Proteome of coral-associated Ruegeria strain MC15-BG7 cells in filtered seawater control (1 to 277 of 2771)

Ruegeria is a coral-associated marine alphaproteobacterium of the Roseobacter group. Strain MC15-BG7 was isolated from coral mucus and serves as a comparison strain for a lineage thought to be adapting to life inside coral. Exponential-phase cultures were exposed for 4 hours to autoclaved, 0.22 µm-filtered seawater, the control condition for a coral-extract exposure, and whole-cell proteins were measured by label-free mass spectrometry.

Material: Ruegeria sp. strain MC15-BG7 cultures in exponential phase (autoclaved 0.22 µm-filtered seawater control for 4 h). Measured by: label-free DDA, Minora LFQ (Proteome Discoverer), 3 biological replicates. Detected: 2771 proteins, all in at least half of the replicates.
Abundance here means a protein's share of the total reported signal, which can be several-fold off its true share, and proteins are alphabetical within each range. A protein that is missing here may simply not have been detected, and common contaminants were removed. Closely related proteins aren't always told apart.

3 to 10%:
gene or accession	protein
A5_00806	hypothetical protein
B4_00666	60 kDa chaperonin 1
BG7_02571	Porin

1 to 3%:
gene or accession	protein
A5_00941	30S ribosomal protein S5
A5_02185	C4-dicarboxylate-binding periplasmic protein DctP
A5_02368	Protein SphX
B4_00647	ATP synthase subunit alpha
BG7_00192	hypothetical protein
BG7_01318	putative phosphite transport system-binding protein PtxB
BG7_02131	DNA-binding protein HU
BG7_03706	hypothetical protein
BG7_04056	Heme-binding protein A

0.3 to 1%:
id	description
A5_00361	hypothetical protein
A5_00912	30S ribosomal protein S7
A5_01222	hypothetical protein
A5_01467	ATP synthase subunit beta
A5_01482	60 kDa chaperonin
A5_02666	Monocarboxylate 2-oxoacid-binding periplasmic protein
A5_03227	Heme-binding protein A
A5_03682	3-oxoacyl-[acyl-carrier-protein] reductase FabG
B4_00057	Porin
B4_00631	30S ribosomal protein S4
B4_01148	Putative amino-acid ABC transporter-binding protein YhdW
B4_02849	Isoleucine--tRNA ligase
B4_02970	Elongation factor Tu
B4_03543	Peroxiredoxin
BG7_00128	Protein SphX
BG7_00137	hypothetical protein
BG7_00207	hypothetical protein
BG7_00231	hypothetical protein
BG7_00598	hypothetical protein
BG7_01321	hypothetical protein
BG7_01331	Electron transfer flavoprotein subunit beta
BG7_01539	sn-glycerol-3-phosphate-binding periplasmic protein UgpB
BG7_01554	hypothetical protein
BG7_02150	hypothetical protein
BG7_02676	50S ribosomal protein L7/L12
BG7_02845	ATP synthase subunit beta
BG7_02864	60 kDa chaperonin
BG7_03126	Succinate-semialdehyde dehydrogenase
BG7_03399	hypothetical protein
BG7_03404	hypothetical protein
BG7_03436	Monocarboxylate 2-oxoacid-binding periplasmic protein
BG7_03762	Outer membrane transporter protein TsaT
BG7_04110	hypothetical protein
BG7_04302	Type IV secretion system protein virB9
BG7_04304	hypothetical protein

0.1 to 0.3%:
gene or accession	name
A5_00154	Succinate-semialdehyde dehydrogenase
A5_00900	50S ribosomal protein L11
A5_00901	50S ribosomal protein L1
A5_00911	30S ribosomal protein S12
A5_00918	30S ribosomal protein S10
A5_00920	50S ribosomal protein L4
A5_00924	50S ribosomal protein L2
A5_00926	50S ribosomal protein L22
A5_00928	50S ribosomal protein L16
A5_00932	50S ribosomal protein L29
A5_00934	50S ribosomal protein L14
A5_00935	50S ribosomal protein L24
A5_00936	50S ribosomal protein L5
A5_00939	50S ribosomal protein L6
A5_00952	50S ribosomal protein L17
A5_01041	putative phosphite transport system-binding protein PtxB
A5_01104	Fructose import binding protein FrcB
A5_01304	Electron transfer flavoprotein subunit alpha
A5_01423	Purine-binding protein
A5_01481	10 kDa chaperonin 1
A5_01515	Carbamoyl-phosphate synthase large chain
A5_01578	TelA-like protein
A5_01594	hypothetical protein
A5_01813	Outer membrane efflux protein BepC
A5_02076	Nucleoside diphosphate kinase
A5_02164	hypothetical protein
A5_02283	Outer membrane protein assembly factor BamA
A5_02308	50S ribosomal protein L13
A5_02309	30S ribosomal protein S9
A5_02339	hypothetical protein
A5_02350	30S ribosomal protein S2
A5_02428	hypothetical protein
A5_02630	Integration host factor subunit alpha
A5_02645	RNA polymerase-binding transcription factor DksA
A5_02746	hypothetical protein
A5_02800	Superoxide dismutase
A5_03275	ATP-dependent Clp protease proteolytic subunit
A5_03294	50S ribosomal protein L28
A5_03435	50S ribosomal protein L25
A5_03656	Malate dehydrogenase
A5_03657	Succinate--CoA ligase
A5_04123	Cyclohexadienyl dehydratase
A5_04134	Isocitrate dehydrogenase
A5_04135	hypothetical protein
B4_00172	DNA-directed RNA polymerase subunit beta
B4_00174	DNA-directed RNA polymerase subunit beta'
B4_00182	Elongation factor G
B4_00188	50S ribosomal protein L3
B4_00194	30S ribosomal protein S19
B4_00209	30S ribosomal protein S8
B4_00646	ATP synthase subunit delta
B4_00846	hypothetical protein
B4_00884	Vitamin B12-binding protein
B4_01139	30S ribosomal protein S11
B4_01140	DNA-directed RNA polymerase subunit alpha
B4_01340	Aerobic cobaltochelatase subunit CobS
B4_01597	hypothetical protein
B4_01598	Modulator of FtsH protease HflC
B4_01706	Formylaminopyrimidine-binding protein
B4_02018	Elongation factor Ts
B4_02116	hypothetical protein
B4_02325	Enolase
B4_02497	hypothetical protein
B4_02894	30S ribosomal protein S1
B4_02917	Enoyl-[acyl-carrier-protein] reductase
B4_03539	Polyribonucleotide nucleotidyltransferase
B4_03858	Acetyl-CoA acetyltransferase
B4_03871	Periplasmic dipeptide transport protein
B4_04377	Chaperone protein DnaK
B4_04429	Transcription termination factor Rho
B4_04435	Protein-export protein SecB
B4_04467	Adenosylhomocysteinase
B4_04511	DNA-binding protein HU
B4_04659	hypothetical protein
B4_04699	Ribosome hibernation promotion factor
B4_04734	Beta sliding clamp
B4_04756	Chaperone protein ClpB
BG7_00058	Ribosome-recycling factor
BG7_00064	Outer membrane protein assembly factor BamA
BG7_00251	hypothetical protein
BG7_00306	hypothetical protein
BG7_00323	hypothetical protein
BG7_00342	hypothetical protein
BG7_00349	Single-stranded DNA-binding protein
BG7_00367	Nucleoside diphosphate kinase
BG7_00376	Inner membrane protein YqiK
BG7_00551	Nopaline-binding periplasmic protein
BG7_00773	Glutathione-binding protein GsiB
BG7_00827	hypothetical protein
BG7_00942	hypothetical protein
BG7_00953	Periplasmic dipeptide transport protein
BG7_01071	hypothetical protein
BG7_01076	hypothetical protein
BG7_01161	Peptidoglycan-associated lipoprotein
BG7_01324	Elongation factor Tu
BG7_01617	hypothetical protein
BG7_01643	Trans-acting regulatory protein HvrA
BG7_01685	3-oxoacyl-[acyl-carrier-protein] reductase FabG
BG7_02080	hypothetical protein
BG7_02272	hypothetical protein
BG7_02312	hypothetical protein
BG7_02382	Cytochrome c-551
BG7_02414	hypothetical protein
BG7_02450	Polyribonucleotide nucleotidyltransferase
BG7_02454	30S ribosomal protein S15
BG7_02696	50S ribosomal protein L30
BG7_02716	50S ribosomal protein L15
BG7_02732	Putative amino-acid ABC transporter-binding protein YhdW
BG7_02788	hypothetical protein
BG7_02817	hypothetical protein
BG7_02843	ATP synthase subunit alpha
BG7_03210	hypothetical protein
BG7_03246	Outer membrane efflux protein BepC
BG7_03283	hypothetical protein
BG7_03370	hypothetical protein
BG7_03479	putative oxidoreductase
BG7_03536	hypothetical protein
BG7_03705	hypothetical protein
BG7_03714	Cyclohexadienyl dehydratase
BG7_04091	hypothetical protein
BG7_04127	Vitamin B12-binding protein
BG7_04235	Ubiquinone biosynthesis O-methyltransferase, mitochondrial
BG7_04298	hypothetical protein
BG7_04299	hypothetical protein
BG7_04301	hypothetical protein
BG7_04303	hypothetical protein
BG7_04309	hypothetical protein
BG7_04347	hypothetical protein
BG7_04353	hypothetical protein
sp	

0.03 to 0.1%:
id	protein name
A5_00066	Translation initiation factor IF-2
A5_00119	hypothetical protein
A5_00142	3-isopropylmalate dehydrogenase
A5_00389	Thioredoxin
A5_00671	Polyribonucleotide nucleotidyltransferase
A5_00859	hypothetical protein
A5_00885	hypothetical protein
A5_00897	Transcription termination/antitermination protein NusG
A5_00947	Adenylate kinase
A5_00974	50S ribosomal protein L34
A5_01040	hypothetical protein
A5_01240	ATP synthase subunit b'
A5_01263	hypothetical protein
A5_01295	Transcriptional regulatory protein CreB
A5_01451	30S ribosomal protein S4
A5_01454	Histidinol-phosphate aminotransferase
A5_01571	hypothetical protein
A5_01865	hypothetical protein
A5_01937	Ketol-acid reductoisomerase (NADP(+))
A5_01979	Multiple sugar-binding protein
A5_02042	DNA polymerase III PolC-type
A5_02196	Protein QmcA
A5_02285	3-hydroxyacyl-[acyl-carrier-protein] dehydratase FabZ
A5_02310	Leucine-, isoleucine-, valine-, threonine-, and alanine-binding protein
A5_02351	Elongation factor Ts
A5_02365	Phosphate import ATP-binding protein PstB
A5_02460	Enoyl-[acyl-carrier-protein] reductase
A5_02524	RNA-binding protein Hfq
A5_02588	hypothetical protein
A5_02745	30S ribosomal protein S18
A5_02785	Sec translocon accessory complex subunit YajC
A5_03361	Peptidoglycan-associated lipoprotein
A5_03395	Transaldolase
A5_03444	Integration host factor subunit beta
A5_03626	Membrane lipoprotein TmpC
A5_03733	30S ribosomal protein S21
A5_04145	
B4_00153	hypothetical protein
B4_00653	Ribose-phosphate pyrophosphokinase
B4_00980	Glutathione-binding protein GsiB
B4_01005	50S ribosomal protein L33
B4_01138	30S ribosomal protein S13
B4_01309	hypothetical protein
B4_01788	Cysteine synthase
B4_02017	30S ribosomal protein S2
B4_02501	Trigger factor
B4_02505	Glutamine synthetase
B4_02825	ATP-dependent zinc metalloprotease FtsH
B4_02829	Tol-Pal system protein TolB
B4_03016	hypothetical protein
B4_03103	50S ribosomal protein L20
B4_03182	hypothetical protein
B4_03893	Succinate--CoA ligase
BG7_00013	hypothetical protein
BG7_00101	hypothetical protein
BG7_00113	Elongation factor Ts
BG7_00130	Protein YrdA
BG7_00218	Fructose-bisphosphate aldolase class 1
BG7_00257	Glyceraldehyde-3-phosphate dehydrogenase
BG7_00357	Glutathione-binding protein GsiB
BG7_00704	hypothetical protein
BG7_01040	hypothetical protein
BG7_01247	30S ribosomal protein S1
BG7_01257	S-adenosylmethionine synthase
BG7_01332	Electron transfer flavoprotein subunit alpha
BG7_01392	ATP synthase subunit b
BG7_01625	Fe/S biogenesis protein NfuA
BG7_01628	Membrane lipoprotein TmpC
BG7_01659	Malate dehydrogenase
BG7_02159	Adenosylhomocysteinase
BG7_02187	Protein-export protein SecB
BG7_02418	hypothetical protein
BG7_02434	HTH-type transcriptional regulator DmlR
BG7_02446	Peroxiredoxin
BG7_02570	hypothetical protein
BG7_02620	putative lipoprotein YiaD
BG7_02659	hypothetical protein
BG7_02699	50S ribosomal protein L6
BG7_02701	30S ribosomal protein S14
BG7_02820	Tn3 family transposase TnXax1
BG7_02933	Bifunctional protein PutA
BG7_02965	4-hydroxybenzoyl-CoA reductase subunit alpha
BG7_03123	Acyl-CoA dehydrogenase
BG7_03127	Lysine 6-dehydrogenase
BG7_03190	Uracil phosphoribosyltransferase
BG7_03292	hypothetical protein
BG7_03334	hypothetical protein
BG7_03337	Sec translocon accessory complex subunit YajC
BG7_03394	Dihydrolipoyllysine-residue acetyltransferase component of pyruvate dehydrogenase complex
BG7_03414	Succinyl-diaminopimelate desuccinylase
BG7_03578	hypothetical protein
BG7_03709	Catalase-peroxidase 1
BG7_04060	Oligopeptide transport ATP-binding protein OppF
BG7_04081	
BG7_04090	hypothetical protein
BG7_04093	Isocitrate dehydrogenase
BG7_04278	hypothetical protein
BG7_04286	hypothetical protein
BG7_04296	Type IV secretion system protein virB4
BG7_04421	hypothetical protein

Porins, chaperonin and many periplasmic substrate-binding proteins rank highly, as do heme-binding protein A and a type IV secretion system component, VirB9. Many of the abundant proteins are uncharacterized. Some identifiers come from sister strains' genomes because peptides shared between orthologs were assigned to them.